== Putative protein-lysine deacylase ABHD14B (ABHD14B) in Macaca mulatta ==

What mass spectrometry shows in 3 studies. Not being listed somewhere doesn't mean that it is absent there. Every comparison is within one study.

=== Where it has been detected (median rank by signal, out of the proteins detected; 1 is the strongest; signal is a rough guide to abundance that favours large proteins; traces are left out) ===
thyroid gland | no. 230 of 5000 (1 study)
kidney | no. 260 of 5900 (1 study)
liver | no. 250 of 4900 (1 study)
pituitary gland | no. 420 of 7200 (1 study)
pancreas | no. 400 of 5300 (1 study)
spleen | no. 460 of 6400 (1 study)
adrenal gland | no. 580 of 7100 (1 study)
duodenum | no. 570 of 5900 (1 study)
thymus | no. 640 of 6800 (1 study)
fallopian tube | no. 620 of 6400 (1 study)
stomach | no. 740 of 6600 (1 study)
seminal plasma | no. 390 of 1600 (1 study)
uterus | no. 750 of 4800 (1 study)
aortic arch | no. 780 of 4800 (1 study)
cecum | no. 940 of 6500 (1 study)
lung | no. 920 of 6200 (1 study)
ovary | no. 830 of 4400 (1 study)
ileocecum | no. 970 of 5300 (1 study)
carotid artery | no. 960 of 4500 (1 study)
femoral vein | no. 1000 of 3300 (1 study)
skin of back | no. 1400 of 5300 (1 study)
facial skin | no. 1100 of 3400 (1 study)
femoral artery | no. 1300 of 3500 (1 study)
heart | no. 2100 of 3300 (1 study)
hypothalamus | no. 3600 of 6100 (1 study)

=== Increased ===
gestation day 110 vs day 85, in albumin-depleted amniotic fluid from pregnant rhesus macaques: 1.5× (n=7)
gestation day 135 vs day 85, in albumin-depleted amniotic fluid from pregnant rhesus macaques: 1.5× (n=7)
elderly (23-27 years) vs juvenile (3 years), in ovary of female rhesus macaques: 2× (n=4)